## LOC100813909 – Eukaryotic translation initiation factor 6, Glycine max [I1L3P5]

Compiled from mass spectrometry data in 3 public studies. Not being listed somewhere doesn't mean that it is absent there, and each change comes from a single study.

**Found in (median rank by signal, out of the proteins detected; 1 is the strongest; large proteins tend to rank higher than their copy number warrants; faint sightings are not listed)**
• alternative protein food  rank 720 of 4300 (1 study)
• root  rank 1400 of 5500 (1 study)
• leaf  rank 2200 of 7200 (1 study)